== AEBP1 (Adipocyte enhancer-binding protein 1) in Homo sapiens (entries 1 to 167 of 334) ==

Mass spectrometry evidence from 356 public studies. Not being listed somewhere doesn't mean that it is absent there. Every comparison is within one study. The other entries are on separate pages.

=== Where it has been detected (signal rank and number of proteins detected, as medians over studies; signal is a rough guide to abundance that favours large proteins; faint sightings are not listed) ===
vestibular schwannoma; rank 21 of 530 (1 study)
outer annulus fibrosus; rank 60 of 1500 (1 study)
NP/inner annulus fibrosus; rank 49 of 990 (1 study)
nucleus pulposus; rank 52 of 830 (1 study)
inner annulus fibrosus; rank 58 of 970 (1 study)
mitral valve; rank 96 of 1900 (2 studies, 92 to 99)
carotid artery; rank 84 of 1300 (2 studies, 57 to 110)
carotid atherosclerotic plaque; rank 130 of 3000 (2 studies, 73 to 190)
infrarenal aorta; rank 130 of 2300 (1 study)
bile duct; rank 180 of 4600 (1 study)
pancreatic tumor stroma; rank 120 of 1900 (1 study)
stem cell-derived cardiomyocyte aggregates; rank 180 of 4000 (1 study)
midbrain organoids; rank 220 of 6300 (1 study)
skin dermal-epidermal junction; rank 87 of 920 (1 study)
arterial media; rank 80 of 670 (1 study)
thoracic aorta; rank 270 of 6800 (1 study)
lentoid bodies; rank 340 of 8700 (1 study)
femoral artery; rank 240 of 3600 (1 study)
peripheral nerve; rank 85 of 450 (1 study)
liver metastasis; rank 350 of 7000 (1 study)
metastatic pancreatic ductal adenocarcinoma tumor; rank 350 of 7000 (1 study)
aortic valve; rank 270 of 3800 (1 study)
dermis; rank 200 of 1800 (2 studies)
nasal mucosa; rank 310 of 4000 (1 study)
pancreatic tumor; rank 370 of 5100 (4 studies, 230 to 450)
pancreatic stroma; rank 240 of 2000 (1 study)
choroid plexus organoids; rank 480 of 6300 (1 study)
pancreatic neuroendocrine neoplasm; rank 530 of 7000 (1 study)
coronary artery; rank 190 of 880 (1 study)
iris; rank 340 of 2800 (1 study)
meninges; rank 340 of 2800 (2 studies, 340 to 350)
jaw bone; rank 90 of 190 (1 study)
uterosacral ligament; rank 200 of 870 (1 study)
breast tumor; rank 390 of 3200 (7 studies, 340 to 2600)
sonicate fluid; rank 420 of 2700 (1 study)
intervertebral disc; rank 300 of 1400 (1 study)
mural thrombus; rank 340 of 1700 (1 study)
ovarian carcinoma; rank 560 of 4400 (1 study)
muscle-tendon tissue; rank 470 of 3000 (1 study)
ovarian tumor; rank 750 of 7300 (3 studies, 580 to 1100)
breast; rank 420 of 2300 (6 studies, 230 to 820)
pleura; rank 660 of 5500 (1 study)
iPSC-derived skeletal muscle cells; rank 310 of 1200 (1 study)
fibroblastic foci; rank 400 of 2000 (2 studies, 390 to 410)
epiretinal membrane; rank 310 of 1200 (1 study)
kidney tubules; rank 700 of 5000 (1 study)
trigeminal ganglion; rank 480 of 2300 (1 study)
aqueous humor; rank 330 of 1100 (3 studies, 280 to 800)
abdominal aorta; rank 250 of 600 (1 study)
amniotic fluid; rank 450 of 1700 (2 studies, 290 to 610)
thyroid gland; rank 680 of 4000 (3 studies, 540 to 930)
left ventricle myocardium; rank 590 of 2800 (1 study)
skin; rank 670 of 3400 (9 studies, middle half 470 to 800)
ovary; rank 560 of 2300 (1 study)
Merkel cell carcinoma xenograft tumor (Homo sapiens with Mus musculus); rank 1300 of 11000 (1 study)
thyroid; rank 540 of 1900 (1 study)
iPSC-derived cardioids; rank 840 of 4600 (1 study)
exocrine pancreas parenchyma; rank 620 of 2500 (1 study)
cerebrospinal fluid; rank 380 of 920 (19 studies, middle half 320 to 500)
lymph node perfusate; rank 490 of 1500 (1 study)
epidermis of skin equivalent; rank 770 of 3700 (1 study)
kidney tubulointerstitium; rank 1100 of 6800 (1 study)
3D bone model; rank 770 of 3300 (1 study)
intestine; rank 680 of 2600 (1 study)
interventricular septum; rank 1000 of 5400 (1 study)
heart; rank 900 of 4200 (3 studies, 420 to 1200)
intracranial artery; rank 290 of 420 (1 study)
oral squamous cell carcinoma tissue; rank 590 of 1700 (1 study)
metastatic tumor; rank 670 of 2100 (1 study)
temporal artery; rank 950 of 4200 (1 study)
lung tumor; rank 1000 of 4700 (5 studies, 500 to 1800)
synovial membrane; rank 1300 of 7000 (1 study)
articular cartilage; rank 400 of 630 (3 studies, 77 to 460)
craniopharyngioma; rank 980 of 3600 (1 study)
cardiac organoids; rank 1200 of 5200 (2 studies, 900 to 1500)
breast lobules; rank 500 of 900 (1 study)
mammary gland; rank 520 of 950 (1 study)
epithelium overlying fibroblastic foci; rank 850 of 2500 (1 study)
melanoma tumor; rank 900 of 2700 (1 study)
oral squamous cell carcinoma; rank 1200 of 4600 (1 study)
lung; rank 1000 of 3200 (10 studies, middle half 860 to 1300)
liver spheroids; rank 1400 of 5900 (1 study)
astrocytes; rank 1400 of 5600 (1 study)
anus; rank 930 of 2600 (1 study)
left atrium; rank 1300 of 5300 (1 study)
medulloblastoma tumor; rank 1700 of 8300 (1 study)
occipital artery; rank 1200 of 4200 (1 study)
pancreatic tumor epithelium; rank 1100 of 3200 (1 study)
head and neck squamous cell carcinoma tumor; rank 1800 of 9200 (1 study)
paraganglioma; rank 1100 of 3500 (1 study)
seminal vesicle; rank 850 of 1800 (1 study)
urinary bladder; rank 1300 of 4600 (1 study)
colon submucosa/wall; rank 1100 of 3000 (1 study)
skull; rank 1300 of 4200 (2 studies, 840 to 1800)
surgical drain fluid; rank 860 of 1700 (1 study)
follicular fluid; rank 660 of 980 (1 study)
kidney organoids; rank 1200 of 3500 (1 study)
valve interstitial cells; rank 1800 of 7600 (1 study)
colon; rank 1500 of 4600 (4 studies, 1200 to 1700)
lung adenocarcinoma; rank 1500 of 4800 (2 studies, 700 to 2300)
iPSC-derived myoblasts; rank 1600 of 5700 (1 study)
tumor; rank 1700 of 6200 (1 study)
cardiac microtissue; rank 1300 of 3300 (1 study)
left atrial appendage; rank 1000 of 2200 (1 study)
lymph node; rank 990 of 2000 (1 study)
pancreas; rank 1800 of 6400 (2 studies, 1400 to 2200)
skull bone marrow; rank 1500 of 4300 (1 study)
bile; rank 1000 of 2000 (2 studies, 980 to 1100)
subcutaneous adipose tissue; rank 1400 of 3600 (2 studies, 1100 to 1700)
melanoma; rank 1800 of 6100 (2 studies, 1000 to 2600)
meningioma; rank 940 of 1600 (2 studies, 540 to 1400)
prostate; rank 1200 of 2500 (3 studies, 980 to 1800)
right atrial appendage; rank 1500 of 3900 (1 study)
placental villi; rank 1400 of 3200 (1 study)
bone marrow mesenchymal stem cells; rank 2000 of 7100 (1 study)
cerebral organoids; rank 2100 of 7500 (3 studies, 940 to 2300)
right atrium; rank 1800 of 5200 (2 studies, 1600 to 1900)
olfactory mucosa; rank 1400 of 3300 (1 study)
kidney; rank 1600 of 4200 (4 studies, 1200 to 1900)
glioblastoma; rank 2000 of 6400 (3 studies, 1200 to 5400)
adrenal gland; rank 2000 of 6300 (3 studies, 1000 to 2700)
osteoblasts; rank 2100 of 7100 (1 study)
intervertebral disc (Homo sapiens with Mycobacterium tuberculosis); rank 950 of 1400 (1 study)
cardiac fibroblasts; rank 1300 of 2400 (1 study)
iPSC-derived astrocytes (Homo sapiens with JC polyomavirus); rank 2300 of 7600 (1 study)
placental villi (Homo sapiens with Zika virus); rank 1500 of 3200 (1 study)
myocardium; rank 1500 of 2800 (1 study)
amnion; rank 1300 of 2100 (1 study)
transplanted colon organoids; rank 1900 of 4700 (1 study)
teratoma; rank 1600 of 3400 (1 study)
medulloblastoma; rank 2500 of 7700 (2 studies, 1600 to 3300)
colorectal tumor; rank 1800 of 4000 (5 studies, 870 to 3500)
left ventricle; rank 2100 of 5000 (5 studies, 1900 to 3000)
kidney cortex; rank 2000 of 4600 (2 studies, 1900 to 2100)
colon mucosa; rank 2000 of 4600 (2 studies, 1800 to 2200)
pancreatic islets; rank 2600 of 6900 (1 study)
esophagus; rank 2500 of 5900 (2 studies, 1700 to 3300)
astrocytes (Homo sapiens with Human immunodeficiency virus 1 with Severe acute respiratory syndrome coronavirus 2); rank 2400 of 5600 (1 study)
visceral adipose tissue; rank 1600 of 2500 (1 study)
exocrine pancreas; rank 2700 of 6700 (1 study)
astrocytes (Homo sapiens with Severe acute respiratory syndrome coronavirus 2); rank 2500 of 5600 (1 study)
fibroblasts (Homo sapiens with Murine respirovirus); rank 2800 of 7300 (1 study)
liver; rank 2400 of 4800 (14 studies, middle half 970 to 2800)
fibroblasts (Homo sapiens with Human betaherpesvirus 5); rank 2900 of 6900 (1 study)
heart left ventricle; rank 2900 of 6800 (2 studies, 2800 to 3000)
synovial fibroblasts; rank 2700 of 6000 (1 study)
fibroblasts; rank 2900 of 6800 (3 studies, 2100 to 4000)
hepatic stellate cells; rank 2900 of 6400 (1 study)
bronchial epithelial cells (Homo sapiens with Severe acute respiratory syndrome-related coronavirus); rank 2700 of 5400 (1 study)
iPSC-derived cardiac cells; rank 3000 of 6800 (1 study)
SCC13 cells; rank 2400 of 4400 (1 study)
pheochromocytoma cells; rank 2200 of 3600 (1 study)
glioblastoma tumor; rank 2100 of 3100 (1 study)
Burkitt lymphoma tumor; rank 2600 of 4900 (1 study)
stem cell-derived islets; rank 2600 of 4700 (1 study)
coronary artery smooth muscle cells; rank 2300 of 3600 (2 studies, 2200 to 2400)
HFFF2 cells; rank 3200 of 6700 (1 study)
articular chondrocytes; rank 3300 of 7200 (1 study)
HFF-1 cells (Homo sapiens with Human betaherpesvirus 5); rank 2800 of 5100 (1 study)
placenta barrier model; rank 3400 of 7000 (1 study)
skin fibroblasts; rank 3100 of 5700 (3 studies, 420 to 4800)
pluripotent stem cells; rank 3100 of 5600 (1 study)
iPSC-derived cardiomyocytes; rank 3300 of 6500 (3 studies, 1500 to 4700)
cultured adipocytes; rank 3200 of 6000 (1 study)
vertebra; rank 3100 of 5700 (1 study)
dermal fibroblasts; rank 3200 of 5900 (5 studies, 2000 to 4300)
HFFF2 cells (Homo sapiens with Human betaherpesvirus 5); rank 3500 of 6800 (1 study)